== Os06g0210200 (N-acyl-aliphatic-L-amino acid amidohydrolase) in Oryza sativa ==

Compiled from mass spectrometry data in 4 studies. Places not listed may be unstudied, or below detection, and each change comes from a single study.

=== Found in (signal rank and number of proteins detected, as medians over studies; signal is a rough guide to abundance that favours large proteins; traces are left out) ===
leaf — rank 3000 of 7800 (3 studies, 2700 to 3200)
seedling — rank 2400 of 4200 (1 study)
seed — rank 3900 of 6000 (1 study)

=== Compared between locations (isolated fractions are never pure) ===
seed vs leaf — Oryza sativa — 1.8× lower (n=3)